apbE (FAD:protein FMN transferase), Escherichia coli [P0AB85]

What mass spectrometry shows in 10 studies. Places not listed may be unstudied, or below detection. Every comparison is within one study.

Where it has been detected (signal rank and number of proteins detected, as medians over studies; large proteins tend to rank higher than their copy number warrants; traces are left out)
• cultured cells [#1200 of 2100 (6 studies, 610 to 1500)]

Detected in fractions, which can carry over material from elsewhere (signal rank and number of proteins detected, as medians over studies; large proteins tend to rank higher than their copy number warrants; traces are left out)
• cultured cells, membrane vesicles, gradient fraction 2 [#190 of 760 (1 study)]
• cultured cells, membrane vesicles, gradient fraction 6 [#420 of 2000 (1 study)]
• cultured cells, membrane vesicles, gradient fraction 5 [#430 of 2000 (1 study)]
• cultured cells, membrane vesicles, gradient fraction 3 [#400 of 1600 (1 study)]
• cultured cells, membrane vesicles, gradient fraction 4 [#440 of 2000 (1 study)]
• cultured cells, membranes [#510 of 2000 (1 study)]
• cultured cells, membrane vesicles, gradient fraction 7 [#520 of 2000 (1 study)]
• cultured cells, membrane vesicles, gradient fraction 11 [#560 of 1900 (1 study)]

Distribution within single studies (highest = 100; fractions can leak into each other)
• fractions of cultured cells: membrane vesicles, gradient fraction 2 100, membrane vesicles, gradient fraction 4 93, membrane vesicles, gradient fraction 3 88, membrane vesicles, gradient fraction 5 88, down to membrane vesicles 41

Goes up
• Escherichia coli MG1655 cultures grown to mid-log phase | rpoB H526Y mutant vs wild type | 3.4× (n=3)
• Escherichia coli K-12 DH5α cells grown in M9LB medium | early stationary phase vs exponential phase | 2.2× (n=3)
• Escherichia coli ATCC 25922 grown to early stationary phase in Mueller-Hinton broth | nitroxoline-resistant mutant M1 vs wild type | 1.7× (n=4)
• Escherichia coli ATCC 25922 grown to early stationary phase in Mueller-Hinton broth | nitroxoline-resistant mutant M7 vs wild type | 2.9× (n=4)
• engineered formatotrophic Escherichia coli K4 strains | evolved K4Me1 vs K4e parental strain | quantified only in K4Me1 (n=3)
• engineered formatotrophic Escherichia coli K4 strains | evolved K4Me2 vs K4e parental strain | quantified only in K4Me2 (n=3)

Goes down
• Escherichia coli K-12 DH5α cells grown in M9LB medium | exponential phase vs lag phase | 1.6× (n=3)
• Escherichia coli K-12 MG1655 cultures | 5x rnpA49 amplification vs rnpA49 parent, both at 30 C | 1.3× (n=2)
• Escherichia coli K-12 MG1655 cultures | 5x rnpA49 amplification vs rnpA49 parent, both at 40 C | 1.3× (n=2)